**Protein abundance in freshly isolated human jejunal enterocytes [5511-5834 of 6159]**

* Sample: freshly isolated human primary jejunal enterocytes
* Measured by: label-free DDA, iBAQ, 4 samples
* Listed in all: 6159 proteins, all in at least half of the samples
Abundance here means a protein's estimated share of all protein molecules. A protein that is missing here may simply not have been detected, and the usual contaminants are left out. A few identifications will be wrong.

5511. MRTFB – Myocardin-related transcription factor B  0.68 ppm, detected in 3 of 4
5512. STXBP6 – Syntaxin-binding protein 6  0.68 ppm, detected in 2 of 4
5513. AIFM2 – Ferroptosis suppressor protein 1  0.67 ppm, detected in 2 of 4
5514. KRI1 – Protein KRI1 homolog  0.67 ppm, detected in 3 of 4
5515. AP5M1 – AP-5 complex subunit mu-1  0.67 ppm
5516. AKT2 – RAC-beta serine/threonine-protein kinase  0.67 ppm, detected in 3 of 4
5517. EXT2 – Exostosin-2  0.67 ppm, detected in 2 of 4
5518. PPIL2 – RING-type E3 ubiquitin-protein ligase PPIL2  0.67 ppm, detected in 3 of 4
5519. RFX5 – DNA-binding protein RFX5  0.67 ppm, detected in 3 of 4
5520. SP3 – Transcription factor Sp3  0.67 ppm, detected in 2 of 4
5521. AGXT2 – Alanine--glyoxylate aminotransferase 2, mitochondrial  0.67 ppm, detected in 3 of 4
5522. TMEM209 – Transmembrane protein 209  0.66 ppm, detected in 3 of 4
5523. TAF6 – Transcription initiation factor TFIID subunit 6  0.66 ppm, detected in 2 of 4
5524. NEMF – Ribosome quality control complex subunit NEMF  0.66 ppm, detected in 3 of 4
5525. Ppp3cc – Serine/threonine-protein phosphatase 2B catalytic subunit gamma isoform  0.66 ppm, detected in 2 of 4
5526. INPP4B – Inositol polyphosphate 4-phosphatase type II  0.66 ppm
5527. CAMK1D – Calcium/calmodulin-dependent protein kinase type 1D  0.65 ppm, detected in 2 of 4
5528. EGFR – Epidermal growth factor receptor  0.65 ppm, detected in 3 of 4
5529. STK25 – Serine/threonine-protein kinase 25  0.65 ppm
5530. IKBKB – Inhibitor of nuclear factor kappa-B kinase subunit beta  0.65 ppm
5531. NCAPD2 – Condensin complex subunit 1  0.65 ppm, detected in 3 of 4
5532. MFSD6 – Major facilitator superfamily domain-containing protein 6  0.65 ppm, detected in 2 of 4
5533. ERCC2 – General transcription and DNA repair factor IIH helicase subunit XPD  0.65 ppm, detected in 2 of 4
5534. TRAF2 – TNF receptor-associated factor 2  0.65 ppm, detected in 2 of 4
5535. DDX60L – Probable ATP-dependent RNA helicase DDX60-like  0.65 ppm
5536. Pip4k2b – Phosphatidylinositol 5-phosphate 4-kinase type-2 beta  0.65 ppm, detected in 2 of 4
5537. SMAD1 – Mothers against decapentaplegic homolog 1  0.65 ppm, detected in 3 of 4
5538. GUCY1A1 – Guanylate cyclase soluble subunit alpha-1  0.65 ppm, detected in 2 of 4
5539. PDCD2L – Programmed cell death protein 2-like  0.64 ppm, detected in 2 of 4
5540. CDK12 – Cyclin-dependent kinase 12  0.64 ppm
5541. PCMTD1 – Protein-L-isoaspartate O-methyltransferase domain-containing protein 1  0.64 ppm, detected in 2 of 4
5542. VEZF1 – Vascular endothelial zinc finger 1  0.64 ppm
5543. NDC1 – Nucleoporin NDC1  0.64 ppm, detected in 2 of 4
5544. SAMD9 – Sterile alpha motif domain-containing protein 9  0.64 ppm
5545. EXT1 – Exostosin-1  0.64 ppm, detected in 3 of 4
5546. Rab11a – Ras-related protein Rab-11A  0.64 ppm, detected in 3 of 4
5547. CDC16 – Cell division cycle protein 16 homolog  0.63 ppm
5548. INTS2 – Integrator complex subunit 2  0.63 ppm
5549. MUL1 – Mitochondrial ubiquitin ligase activator of NFKB 1  0.63 ppm, detected in 2 of 4
5550. PCM1 – Pericentriolar material 1 protein  0.63 ppm, detected in 3 of 4
5551. SIK3 – Serine/threonine-protein kinase SIK3  0.63 ppm, detected in 2 of 4
5552. WDR24 – GATOR2 complex protein WDR24  0.63 ppm, detected in 2 of 4
5553. OSBPL10 – Oxysterol-binding protein-related protein 10  0.63 ppm, detected in 3 of 4
5554. FADS2 – Acyl-CoA 6-desaturase  0.63 ppm, detected in 2 of 4
5555. LIMD1 – LIM domain-containing protein 1  0.63 ppm, detected in 2 of 4
5556. RFC2 – Replication factor C subunit 2  0.63 ppm, detected in 2 of 4
5557. MED30 – Mediator of RNA polymerase II transcription subunit 30  0.62 ppm, detected in 2 of 4
5558. HAUS6 – HAUS augmin-like complex subunit 6  0.62 ppm, detected in 3 of 4
5559. INTS4 – Integrator complex subunit 4  0.62 ppm
5560. ATM – Serine-protein kinase ATM  0.62 ppm, detected in 3 of 4
5561. PRPF39 – Pre-mRNA-processing factor 39  0.62 ppm, detected in 2 of 4
5562. PDE3A – cGMP-inhibited 3',5'-cyclic phosphodiesterase 3A  0.62 ppm, detected in 2 of 4
5563. USP40 – Ubiquitin carboxyl-terminal hydrolase 40  0.61 ppm
5564. UBP1 – Upstream-binding protein 1  0.61 ppm, detected in 2 of 4
5565. INAVA – Innate immunity activator protein  0.61 ppm, detected in 2 of 4
5566. NCOA1 – Nuclear receptor coactivator 1  0.61 ppm, detected in 2 of 4
5567. URGCP – Up-regulator of cell proliferation  0.61 ppm, detected in 2 of 4
5568. BUD13 – BUD13 homolog  0.61 ppm, detected in 3 of 4
5569. DHFR – Dihydrofolate reductase  0.61 ppm, detected in 2 of 4
5570. NOP16 – Nucleolar protein 16  0.61 ppm, detected in 2 of 4
5571. COL17A1 – Collagen alpha-1(XVII) chain  0.61 ppm
5572. CDC27 – Cell division cycle protein 27 homolog  0.61 ppm, detected in 2 of 4
5573. CXorf38 – Uncharacterized protein CXorf38  0.6 ppm, detected in 2 of 4
5574. SBF2 – Myotubularin-related protein 13  0.6 ppm, detected in 3 of 4
5575. GNE – Bifunctional UDP-N-acetylglucosamine 2-epimerase/N-acetylmannosamine kinase  0.6 ppm
5576. IPMK – Inositol polyphosphate multikinase  0.6 ppm, detected in 2 of 4
5577. OSBPL8 – Oxysterol-binding protein-related protein 8  0.6 ppm
5578. SYNE2 – Nesprin-2  0.6 ppm
5579. ERCC3 – General transcription and DNA repair factor IIH helicase/translocase subunit XPB  0.6 ppm
5580. ERBB3 – Receptor tyrosine-protein kinase erbB-3  0.6 ppm, detected in 3 of 4
5581. Mindy3 – Ubiquitin carboxyl-terminal hydrolase MINDY-3  0.6 ppm, detected in 2 of 4
5582. RALBP1 – RalA-binding protein 1  0.6 ppm, detected in 3 of 4
5583. KIF16B – Kinesin-like protein KIF16B  0.59 ppm
5584. MSI1 – RNA-binding protein Musashi homolog 1  0.59 ppm, detected in 3 of 4
5585. AVEN – Cell death regulator Aven  0.59 ppm, detected in 2 of 4
5586. FRYL – Protein furry homolog-like  0.59 ppm, detected in 3 of 4
5587. SERPING1 – Plasma protease C1 inhibitor  0.59 ppm, detected in 2 of 4
5588. MCM3AP – Germinal-center associated nuclear protein  0.59 ppm, detected in 3 of 4
5589. DIPK2A – Divergent protein kinase domain 2A  0.59 ppm, detected in 2 of 4
5590. SPOUT1 – 28S rRNA (uridine-N(3))-methyltransferase  0.59 ppm, detected in 2 of 4
5591. FBXL6 – F-box/LRR-repeat protein 6  0.59 ppm, detected in 2 of 4
5592. BMP2K – BMP-2-inducible protein kinase  0.59 ppm, detected in 3 of 4
5593. TMA16 – Translation machinery-associated protein 16  0.58 ppm, detected in 2 of 4
5594. POGZ – Pogo transposable element with ZNF domain  0.58 ppm
5595. SCAP – Sterol regulatory element-binding protein cleavage-activating protein  0.58 ppm, detected in 2 of 4
5596. RNF13 – E3 ubiquitin-protein ligase RNF13  0.58 ppm, detected in 2 of 4
5597. SH3RF1 – E3 ubiquitin-protein ligase SH3RF1  0.58 ppm, detected in 2 of 4
5598. Tbp – TATA-box-binding protein  0.58 ppm, detected in 2 of 4
5599. LARP4 – La-related protein 4  0.57 ppm
5600. ERF – ETS domain-containing transcription factor ERF  0.57 ppm, detected in 2 of 4
5601. LRRC20 – Leucine-rich repeat-containing protein 20  0.57 ppm, detected in 2 of 4
5602. ZNF687 – Zinc finger protein 687  0.57 ppm
5603. DIPK1A – Divergent protein kinase domain 1A  0.57 ppm, detected in 3 of 4
5604. GTF3C3 – General transcription factor 3C polypeptide 3  0.56 ppm, detected in 3 of 4
5605. RSF1 – Remodeling and spacing factor 1  0.56 ppm
5606. ERO1B – ERO1-like protein beta  0.56 ppm
5607. RBBP6 – E3 ubiquitin-protein ligase RBBP6  0.56 ppm
5608. STAB1 – Stabilin-1  0.56 ppm, detected in 2 of 4
5609. MSH3 – DNA mismatch repair protein Msh3  0.56 ppm
5610. TOR4A – Torsin-4A  0.56 ppm, detected in 2 of 4
5611. GPAT4 – Glycerol-3-phosphate acyltransferase 4  0.56 ppm, detected in 2 of 4
5612. ZNF800 – Zinc finger protein 800  0.56 ppm, detected in 3 of 4
5613. CCDC85C – Coiled-coil domain-containing protein 85C  0.56 ppm, detected in 2 of 4
5614. DNM1 – Dynamin-1  0.56 ppm, detected in 2 of 4
5615. LIG1 – DNA ligase 1  0.56 ppm
5616. FNBP4 – Formin-binding protein 4  0.56 ppm, detected in 2 of 4
5617. KIAA1191 – Putative monooxygenase p33MONOX  0.56 ppm, detected in 3 of 4
5618. REL – Proto-oncogene c-Rel  0.56 ppm, detected in 2 of 4
5619. MED14 – Mediator of RNA polymerase II transcription subunit 14  0.56 ppm
5620. SFSWAP – Splicing factor, suppressor of white-apricot homolog  0.55 ppm
5621. ATP13A3 – Polyamine-transporting ATPase 13A3  0.55 ppm, detected in 2 of 4
5622. Bod1 – Biorientation of chromosomes in cell division protein 1  0.55 ppm, detected in 2 of 4
5623. ITGB2 – Integrin beta-2  0.55 ppm, detected in 3 of 4
5624. MMRN2 – Multimerin-2  0.55 ppm, detected in 2 of 4
5625. GCC1 – GRIP and coiled-coil domain-containing protein 1  0.55 ppm, detected in 3 of 4
5626. AP5Z1 – AP-5 complex subunit zeta-1  0.55 ppm, detected in 2 of 4
5627. RAB11FIP4 – Rab11 family-interacting protein 4  0.55 ppm, detected in 3 of 4
5628. MTX3 – Metaxin-3  0.54 ppm, detected in 3 of 4
5629. STK3 – Serine/threonine-protein kinase 3  0.54 ppm, detected in 3 of 4
5630. MAK16 – Protein MAK16 homolog  0.54 ppm, detected in 2 of 4
5631. Ints11 – Integrator complex subunit 11  0.54 ppm, detected in 3 of 4
5632. AATF – Protein AATF  0.54 ppm
5633. SCAF1 – Splicing factor, arginine/serine-rich 19  0.54 ppm, detected in 3 of 4
5634. MAGED2 – Melanoma-associated antigen D2  0.54 ppm
5635. SPATS2 – Spermatogenesis-associated serine-rich protein 2  0.54 ppm, detected in 3 of 4
5636. NBN – Nibrin  0.54 ppm, detected in 3 of 4
5637. UXT – Protein UXT  0.54 ppm, detected in 2 of 4
5638. ARNT – Aryl hydrocarbon receptor nuclear translocator  0.54 ppm, detected in 2 of 4
5639. ZC3H7B – Zinc finger CCCH domain-containing protein 7B  0.54 ppm
5640. DUSP11 – RNA/RNP complex-1-interacting phosphatase  0.53 ppm, detected in 3 of 4
5641. AAGAB – Alpha- and gamma-adaptin-binding protein p34  0.53 ppm, detected in 2 of 4
5642. Bnip3l – BCL2/adenovirus E1B 19 kDa protein-interacting protein 3-like  0.53 ppm, detected in 3 of 4
5643. ORC3 – Origin recognition complex subunit 3  0.53 ppm, detected in 3 of 4
5644. VPS13D – Intermembrane lipid transfer protein VPS13D  0.53 ppm, detected in 3 of 4
5645. SYNJ1 – Synaptojanin-1  0.53 ppm, detected in 3 of 4
5646. NHSL1 – NHS-like protein 1  0.53 ppm, detected in 2 of 4
5647. PARVG – Gamma-parvin  0.53 ppm
5648. MYO1B – Unconventional myosin-Ib  0.53 ppm
5649. UTP23 – rRNA-processing protein UTP23 homolog  0.52 ppm, detected in 3 of 4
5650. Mtmr9 – Myotubularin-related protein 9  0.52 ppm, detected in 3 of 4
5651. NCKAP1L – Nck-associated protein 1-like  0.52 ppm, detected in 3 of 4
5652. CDC23 – Cell division cycle protein 23 homolog  0.52 ppm, detected in 3 of 4
5653. DCAF1 – DDB1- and CUL4-associated factor 1  0.52 ppm, detected in 3 of 4
5654. SP110 – Sp110 nuclear body protein  0.52 ppm, detected in 3 of 4
5655. TRIM33 – E3 ubiquitin-protein ligase TRIM33  0.51 ppm, detected in 3 of 4
5656. POP7 – Ribonuclease P protein subunit p20  0.51 ppm, detected in 2 of 4
5657. SHROOM3 – Protein Shroom3  0.51 ppm
5658. HMGA2 – High mobility group protein HMGI-C  0.51 ppm, detected in 2 of 4
5659. STMN1 – Stathmin  0.5 ppm, detected in 2 of 4
5660. ATP7A – Copper-transporting ATPase 1  0.5 ppm
5661. MRPL30 – Large ribosomal subunit protein uL30m  0.5 ppm, detected in 3 of 4
5662. EYA3 – Protein phosphatase EYA3  0.5 ppm, detected in 3 of 4
5663. EOGT – EGF domain-specific O-linked N-acetylglucosamine transferase  0.5 ppm, detected in 2 of 4
5664. PNPLA8 – Calcium-independent phospholipase A2-gamma  0.5 ppm, detected in 3 of 4
5665. ZNG1A/ZNG1B/ZNG1E/… – Zinc-regulated GTPase metalloprotein activator 1A  0.5 ppm, detected in 3 of 4
5666. RRP1B – Ribosomal RNA processing protein 1 homolog B  0.5 ppm
5667. HOOK3 – Protein Hook homolog 3  0.5 ppm, detected in 3 of 4
5668. TANC1 – Protein TANC1  0.49 ppm, detected in 3 of 4
5669. HERPUD1 – Homocysteine-responsive endoplasmic reticulum-resident ubiquitin-like domain member 1 protein  0.49 ppm, detected in 2 of 4
5670. ADH1A – Alcohol dehydrogenase 1A  0.49 ppm, detected in 3 of 4
5671. Sbno1 – Protein strawberry notch homolog 1  0.49 ppm, detected in 3 of 4
5672. LDLR – Low-density lipoprotein receptor  0.49 ppm, detected in 2 of 4
5673. CYP2W1 – Cytochrome P450 2W1  0.49 ppm, detected in 2 of 4
5674. STEEP1 – STING ER exit protein  0.49 ppm, detected in 2 of 4
5675. MX2 – Interferon-induced GTP-binding protein Mx2  0.49 ppm, detected in 3 of 4
5676. TAF6L – TAF6-like RNA polymerase II p300/CBP-associated factor-associated factor 65 kDa subunit 6L  0.49 ppm, detected in 3 of 4
5677. RASA4B/RASA4 – Ras GTPase-activating protein 4B  0.49 ppm, detected in 2 of 4
5678. TXNIP – Thioredoxin-interacting protein  0.48 ppm, detected in 3 of 4
5679. MACF1 – Microtubule-actin cross-linking factor 1, isoforms 1/2/3/4/5  0.48 ppm
5680. GIGYF1 – GRB10-interacting GYF protein 1  0.48 ppm, detected in 2 of 4
5681. LIN9 – Protein lin-9 homolog  0.48 ppm, detected in 3 of 4
5682. NF2 – Merlin  0.48 ppm, detected in 2 of 4
5683. SGK1 – Serine/threonine-protein kinase Sgk1  0.48 ppm, detected in 3 of 4
5684. Agap2 – Arf-GAP with GTPase, ANK repeat and PH domain-containing protein 2  0.48 ppm, detected in 2 of 4
5685. MST1/MST1L – Hepatocyte growth factor-like protein  0.48 ppm, detected in 2 of 4
5686. SMC4 – Structural maintenance of chromosomes protein 4  0.48 ppm
5687. CENPB – Major centromere autoantigen B  0.47 ppm, detected in 2 of 4
5688. DNAJC16 – DnaJ homolog subfamily C member 16  0.47 ppm, detected in 3 of 4
5689. DNAAF5 – Dynein axonemal assembly factor 5  0.47 ppm, detected in 2 of 4
5690. CEP164 – Centrosomal protein of 164 kDa  0.47 ppm, detected in 2 of 4
5691. FYN – Tyrosine-protein kinase Fyn  0.47 ppm, detected in 3 of 4
5692. GTPBP10 – GTP-binding protein 10  0.47 ppm, detected in 3 of 4
5693. WSB2 – WD repeat and SOCS box-containing protein 2  0.46 ppm, detected in 2 of 4
5694. MLXIP – MLX-interacting protein  0.46 ppm, detected in 2 of 4
5695. PHAX – Phosphorylated adapter RNA export protein  0.46 ppm, detected in 2 of 4
5696. OXR1 – Oxidation resistance protein 1  0.46 ppm, detected in 3 of 4
5697. CASKIN2 – Caskin-2  0.46 ppm, detected in 2 of 4
5698. PRKACB – cAMP-dependent protein kinase catalytic subunit beta  0.46 ppm, detected in 2 of 4
5699. RPAP3 – RNA polymerase II-associated protein 3  0.46 ppm, detected in 3 of 4
5700. EXOG – Nuclease EXOG, mitochondrial  0.46 ppm, detected in 2 of 4
5701. WDR81 – WD repeat-containing protein 81  0.46 ppm, detected in 2 of 4
5702. TP53BP1 – TP53-binding protein 1  0.46 ppm, detected in 3 of 4
5703. DNAJB4 – DnaJ homolog subfamily B member 4  0.46 ppm, detected in 2 of 4
5704. RBM28 – RNA-binding protein 28  0.46 ppm
5705. UNC13B – Protein unc-13 homolog B  0.46 ppm, detected in 2 of 4
5706. MCM5 – DNA replication licensing factor MCM5  0.45 ppm
5707. NUF2 – Kinetochore protein Nuf2  0.45 ppm, detected in 2 of 4
5708. HPF1 – Histone PARylation factor 1  0.45 ppm, detected in 2 of 4
5709. CTDSPL2 – CTD small phosphatase-like protein 2  0.45 ppm, detected in 3 of 4
5710. Ccdc112 – Coiled-coil domain-containing protein 112  0.45 ppm, detected in 2 of 4
5711. ZER1 – Protein zer-1 homolog  0.45 ppm, detected in 2 of 4
5712. HSDL1 – Inactive hydroxysteroid dehydrogenase-like protein 1  0.44 ppm, detected in 2 of 4
5713. ZNF592 – Zinc finger protein 592  0.44 ppm, detected in 3 of 4
5714. KYAT1 – Kynurenine--oxoglutarate transaminase 1  0.44 ppm, detected in 2 of 4
5715. PPP2R2D – Serine/threonine-protein phosphatase 2A 55 kDa regulatory subunit B delta isoform  0.44 ppm, detected in 2 of 4
5716. PROM2 – Prominin-2  0.44 ppm, detected in 2 of 4
5717. SMG1 – Serine/threonine-protein kinase SMG1  0.44 ppm
5718. Rc3h1 – Roquin-1  0.44 ppm, detected in 3 of 4
5719. GPATCH8 – G patch domain-containing protein 8  0.43 ppm, detected in 3 of 4
5720. HYCC1 – Hyccin  0.43 ppm, detected in 2 of 4
5721. SVIL – Supervillin  0.43 ppm
5722. PECAM1 – Platelet endothelial cell adhesion molecule  0.43 ppm, detected in 2 of 4
5723. PACS1 – Phosphofurin acidic cluster sorting protein 1  0.43 ppm, detected in 3 of 4
5724. POP4 – Ribonuclease P protein subunit p29  0.43 ppm, detected in 2 of 4
5725. PDE5A – cGMP-specific 3',5'-cyclic phosphodiesterase  0.43 ppm
5726. DENND5B – DENN domain-containing protein 5B  0.43 ppm, detected in 3 of 4
5727. WDR91 – WD repeat-containing protein 91  0.43 ppm, detected in 3 of 4
5728. CDK13 – Cyclin-dependent kinase 13  0.43 ppm, detected in 3 of 4
5729. MAGI3 – Membrane-associated guanylate kinase, WW and PDZ domain-containing protein 3  0.43 ppm
5730. PLEK – Pleckstrin  0.43 ppm, detected in 2 of 4
5731. EHMT2 – Histone-lysine N-methyltransferase EHMT2  0.43 ppm
5732. TRANK1 – TPR and ankyrin repeat-containing protein 1  0.43 ppm
5733. WASHC2C – WASH complex subunit 2C  0.43 ppm
5734. HPS5 – BLOC-2 complex member HPS5  0.43 ppm, detected in 3 of 4
5735. ZNF512 – Zinc finger protein 512  0.43 ppm, detected in 2 of 4
5736. UTP15 – U3 small nucleolar RNA-associated protein 15 homolog  0.42 ppm, detected in 3 of 4
5737. METTL1 – tRNA (guanine-N(7)-)-methyltransferase  0.42 ppm, detected in 2 of 4
5738. CDC40 – Pre-mRNA-processing factor 17  0.42 ppm
5739. WAPL – Wings apart-like protein homolog  0.42 ppm
5740. GLT8D1 – Glycosyltransferase 8 domain-containing protein 1  0.42 ppm, detected in 2 of 4
5741. TRIM38 – E3 ubiquitin-protein ligase TRIM38  0.42 ppm, detected in 2 of 4
5742. LIG4 – DNA ligase 4  0.42 ppm, detected in 3 of 4
5743. MAST4 – Microtubule-associated serine/threonine-protein kinase 4  0.42 ppm, detected in 3 of 4
5744. OASL – 2'-5'-oligoadenylate synthase-like protein  0.42 ppm, detected in 2 of 4
5745. MLH1 – DNA mismatch repair protein Mlh1  0.42 ppm, detected in 3 of 4
5746. C1D – Nuclear nucleic acid-binding protein C1D  0.42 ppm, detected in 3 of 4
5747. VPS41 – Vacuolar protein sorting-associated protein 41 homolog  0.41 ppm
5748. ARID1B – AT-rich interactive domain-containing protein 1B  0.41 ppm
5749. EIF4G3 – Eukaryotic translation initiation factor 4 gamma 3  0.41 ppm, detected in 3 of 4
5750. ANKRD17 – Ankyrin repeat domain-containing protein 17  0.41 ppm, detected in 3 of 4
5751. GGA2 – ADP-ribosylation factor-binding protein GGA2  0.41 ppm
5752. MMP14 – Matrix metalloproteinase-14  0.41 ppm, detected in 2 of 4
5753. PAM – Peptidyl-glycine alpha-amidating monooxygenase  0.41 ppm, detected in 2 of 4
5754. CCDC134 – Coiled-coil domain-containing protein 134  0.41 ppm, detected in 2 of 4
5755. SMG9 – Nonsense-mediated mRNA decay factor SMG9  0.41 ppm, detected in 2 of 4
5756. TUBGCP6 – Gamma-tubulin complex component 6  0.41 ppm, detected in 3 of 4
5757. NDOR1 – NADPH-dependent diflavin oxidoreductase 1  0.41 ppm, detected in 2 of 4
5758. LRRC8A – Volume-regulated anion channel subunit LRRC8A  0.41 ppm, detected in 2 of 4
5759. ARHGAP25 – Rho GTPase-activating protein 25  0.41 ppm
5760. SPAG1 – Sperm-associated antigen 1  0.41 ppm, detected in 3 of 4
5761. PFKFB3 – 6-phosphofructo-2-kinase/fructose-2,6-bisphosphatase 3  0.4 ppm, detected in 2 of 4
5762. ZFYVE26 – Zinc finger FYVE domain-containing protein 26  0.4 ppm, detected in 3 of 4
5763. MTA1 – Metastasis-associated protein MTA1  0.4 ppm, detected in 3 of 4
5764. RPAP1 – RNA polymerase II-associated protein 1  0.4 ppm, detected in 2 of 4
5765. TCF7L2 – Transcription factor 7-like 2  0.4 ppm, detected in 3 of 4
5766. ADAM8 – Disintegrin and metalloproteinase domain-containing protein 8  0.4 ppm, detected in 2 of 4
5767. TRMT2A – tRNA (uracil-5-)-methyltransferase homolog A  0.4 ppm, detected in 2 of 4
5768. PARD3 – Partitioning defective 3 homolog  0.39 ppm, detected in 2 of 4
5769. CHD2 – Chromodomain-helicase-DNA-binding protein 2  0.39 ppm
5770. SOCS6 – Suppressor of cytokine signaling 6  0.39 ppm, detected in 2 of 4
5771. GBP4 – Guanylate-binding protein 4  0.39 ppm, detected in 3 of 4
5772. TNXB – Tenascin-X  0.39 ppm, detected in 3 of 4
5773. NRBF2 – Nuclear receptor-binding factor 2  0.39 ppm
5774. PIK3R2 – Phosphatidylinositol 3-kinase regulatory subunit beta  0.39 ppm, detected in 2 of 4
5775. GIMAP8 – GTPase IMAP family member 8  0.39 ppm
5776. AKAP10 – A-kinase anchor protein 10, mitochondrial  0.39 ppm, detected in 2 of 4
5777. WAC – WW domain-containing adapter protein with coiled-coil  0.38 ppm, detected in 3 of 4
5778. NOC3L – Nucleolar complex protein 3 homolog  0.38 ppm
5779. EPM2AIP1 – EPM2A-interacting protein 1  0.38 ppm, detected in 2 of 4
5780. TLN2 – Talin-2  0.38 ppm
5781. ORC4 – Origin recognition complex subunit 4  0.38 ppm, detected in 2 of 4
5782. DOCK8 – Dedicator of cytokinesis protein 8  0.38 ppm
5783. FAM118B – Protein FAM118B  0.38 ppm, detected in 2 of 4
5784. PAXIP1 – PAX-interacting protein 1  0.38 ppm
5785. ZMYM3 – Zinc finger MYM-type protein 3  0.38 ppm, detected in 2 of 4
5786. DUSP12 – Dual specificity protein phosphatase 12  0.38 ppm, detected in 2 of 4
5787. Thap12 – 52 kDa repressor of the inhibitor of the protein kinase  0.38 ppm, detected in 2 of 4
5788. TRIM31 – E3 ubiquitin-protein ligase TRIM31  0.38 ppm, detected in 2 of 4
5789. DIP2A – Disco-interacting protein 2 homolog A  0.38 ppm, detected in 3 of 4
5790. Rfx2 – DNA-binding protein RFX2  0.38 ppm, detected in 2 of 4
5791. CDK2 – Cyclin-dependent kinase 2  0.38 ppm, detected in 2 of 4
5792. SLC6A6 – Sodium- and chloride-dependent taurine transporter  0.37 ppm, detected in 2 of 4
5793. WDR36 – WD repeat-containing protein 36  0.37 ppm
5794. Clp1 – Polyribonucleotide 5'-hydroxyl-kinase Clp1  0.37 ppm, detected in 2 of 4
5795. CDC123 – Translation initiation factor eIF2 assembly protein  0.37 ppm, detected in 2 of 4
5796. IPO11 – Importin-11  0.37 ppm, detected in 3 of 4
5797. RAP1GAP2 – Rap1 GTPase-activating protein 2  0.37 ppm, detected in 3 of 4
5798. UBR5 – E3 ubiquitin-protein ligase UBR5  0.37 ppm, detected in 3 of 4
5799. ACTR5 – Actin-related protein 5  0.37 ppm, detected in 2 of 4
5800. POLR1A – DNA-directed RNA polymerase I subunit RPA1  0.37 ppm, detected in 2 of 4
5801. MIB2 – E3 ubiquitin-protein ligase MIB2  0.37 ppm, detected in 2 of 4
5802. KIFBP – KIF-binding protein  0.37 ppm, detected in 3 of 4
5803. POLG – DNA polymerase subunit gamma-1  0.37 ppm, detected in 2 of 4
5804. LRRC8E – Volume-regulated anion channel subunit LRRC8E  0.37 ppm, detected in 2 of 4
5805. ATP7B – Copper-transporting ATPase 2  0.36 ppm
5806. STK38L – Serine/threonine-protein kinase 38-like  0.36 ppm, detected in 2 of 4
5807. NOL10 – Nucleolar protein 10  0.36 ppm, detected in 3 of 4
5808. ELP4 – Elongator complex protein 4  0.36 ppm, detected in 2 of 4
5809. ANKHD1 – Ankyrin repeat and KH domain-containing protein 1  0.36 ppm
5810. SESTD1 – SEC14 domain and spectrin repeat-containing protein 1  0.36 ppm, detected in 3 of 4
5811. ARHGAP30 – Rho GTPase-activating protein 30  0.36 ppm, detected in 2 of 4
5812. SIPA1L1 – Signal-induced proliferation-associated 1-like protein 1  0.36 ppm
5813. GRB10 – Growth factor receptor-bound protein 10  0.36 ppm, detected in 2 of 4
5814. PEAK1 – Inactive tyrosine-protein kinase PEAK1  0.36 ppm, detected in 3 of 4
5815. DICER1 – Endoribonuclease Dicer  0.36 ppm
5816. ANKRD27 – Ankyrin repeat domain-containing protein 27  0.36 ppm
5817. CCNL1 – Cyclin-L1  0.35 ppm, detected in 2 of 4
5818. EP400 – E1A-binding protein p400  0.35 ppm, detected in 3 of 4
5819. POLR3C – DNA-directed RNA polymerase III subunit RPC3  0.35 ppm, detected in 3 of 4
5820. NEK6 – Serine/threonine-protein kinase Nek6  0.35 ppm, detected in 2 of 4
5821. FBXO3 – F-box only protein 3  0.35 ppm, detected in 2 of 4
5822. XRCC1 – DNA repair protein XRCC1  0.35 ppm, detected in 2 of 4
5823. GTF2H3 – General transcription factor IIH subunit 3  0.35 ppm, detected in 2 of 4
5824. CAPN13 – Calpain-13  0.35 ppm, detected in 3 of 4
5825. TRRAP – Transformation/transcription domain-associated protein  0.35 ppm
5826. YJU2 – Splicing factor YJU2  0.34 ppm, detected in 2 of 4
5827. USP48 – Ubiquitin carboxyl-terminal hydrolase 48  0.34 ppm, detected in 3 of 4
5828. GPR180 – Integral membrane protein GPR180  0.34 ppm, detected in 2 of 4
5829. CLCN2 – Chloride channel protein 2  0.34 ppm, detected in 2 of 4
5830. INPP4A – Inositol polyphosphate-4-phosphatase type I A  0.34 ppm, detected in 2 of 4
5831. PTPN18 – Tyrosine-protein phosphatase non-receptor type 18  0.34 ppm, detected in 2 of 4
5832. CKMT2 – Creatine kinase S-type, mitochondrial  0.34 ppm, detected in 2 of 4
5833. ITIH4 – Inter-alpha-trypsin inhibitor heavy chain H4  0.34 ppm, detected in 2 of 4
5834. SUPT7L – STAGA complex 65 subunit gamma  0.34 ppm, detected in 2 of 4